Labeo rohita SUCLG1 (Succinate--CoA ligase)

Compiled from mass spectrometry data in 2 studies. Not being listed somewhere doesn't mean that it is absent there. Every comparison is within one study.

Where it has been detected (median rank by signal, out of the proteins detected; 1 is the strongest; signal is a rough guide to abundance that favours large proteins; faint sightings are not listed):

- kidney  rank 180 of 820 (1 study)
- intestine  rank 640 of 2000 (1 study)
- kidney (Labeo rohita with Edwardsiella tarda)  rank 440 of 660 (1 study)